== Polar metabolites of microdissected airways from saline-treated, filtered-air male BALB/c mice (HILIC positive mode) ==

These are control male BALB/c mice that received intranasal saline instead of house dust mite allergen and breathed filtered air rather than ozone. Airways from three right lung lobes were dissected away from the parenchyma. Their polar metabolites were analysed by hydrophilic interaction LC-MS in positive ion mode.

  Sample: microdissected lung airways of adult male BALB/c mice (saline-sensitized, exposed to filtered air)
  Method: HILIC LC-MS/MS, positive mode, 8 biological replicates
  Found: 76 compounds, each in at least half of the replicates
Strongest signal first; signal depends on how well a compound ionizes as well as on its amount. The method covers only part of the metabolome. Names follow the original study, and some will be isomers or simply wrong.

Rank	Compound	Detected in
1	Choline	8/8
2	Hypoxanthine	8/8
3	Nicotinamide	8/8
4	Creatine	8/8
5	Acetylcarnitine	8/8
6	LPC 16:0	8/8
7	Glutamic acid	8/8
8	Betaine aldehyde	8/8
9	Glycerophosphocholine	8/8
10	Inosine	7/8
11	LPC 18:0	8/8
12	Arginine	8/8
13	Glutamine	8/8
14	Pantothenic acid	8/8
15	SM 34:1;O2	8/8
16	5'-Methylthioadenosine	8/8
17	Ethanolamine	8/8
18	Histamine	8/8
19	Propionylcarnitine	7/8
20	beta-Alanine	8/8
21	TMAO	8/8
22	Glycine	8/8
23	Adenine	8/8
24	Serotonin	8/8
25	Threonine	8/8
26	PS 18:0_18:1	8/8
27	Homocysteine	8/8
28	PS 18:0_20:4	8/8
29	Adenosine	8/8
30	PC 16:0_18:2	8/8
31	PS 18:0_22:6	8/8
32	Methionine	8/8
33	PC 18:1_14:0	8/8
34	Guanosine	7/8
35	Dimethylarginine	8/8
36	Ergothioneine	8/8
37	LPE 16:0	8/8
38	SM 18:1;O2/18:0	8/8
39	PC 16:0_18:1	8/8
40	PS 18:0_18:2	8/8
41	LPE 18:0	8/8
42	PC 18:1_18:1	8/8
43	6-Keto-prostaglandin F1alpha	8/8
44	Sucrose	8/8
45	Glu-Gln	8/8
46	Cytidine	7/8
47	S-Adenosylhomocysteine	8/8
48	LPC O-16:0	8/8
49	Deoxycytidine	8/8
50	N8-Acetylspermidine	8/8
51	LPC O-16:1	8/8
52	Methionine sulfoxide	8/8
53	Galacto-N-biose	8/8
54	6-Methylnicotinic acid	7/8
55	N-Acetylglucosamine	8/8
56	PC 16:0_22:6	8/8
57	S-Lactoylglutathione	7/8
58	gamma-Glutamylglutamic acid	8/8
59	1-Methyladenosine	8/8
60	LPE 18:1	8/8
61	Ser-Ser	8/8
62	Nicotinamide riboside	8/8
63	Glucose 6-phosphate	8/8
64	3-Aminotyrosine	8/8
65	Cytidine 2',3'-cyclic phosphate	8/8
66	His-Leu	8/8
67	Glucose 1-phosphate	7/8
68	UMP	7/8
69	UDP-N-acetylgalactosamine	8/8
70	LPC O-18:1	8/8
71	Galactosamine 1-phosphate	8/8
72	N-Acetyllactosamine	8/8
73	Pro-Hyp	8/8
74	IMP	6/8
75	Uridine	7/8
76	Glu-Ser	7/8

Choline, hypoxanthine, nicotinamide and creatine dominate the signal, with acetylcarnitine, lysophosphatidylcholine 16:0 and glutamate next. Histamine and serotonin are both detected; in rodents these amines are stored in mast cells. Hypoxanthine and inosine may partly reflect post-mortem nucleotide breakdown.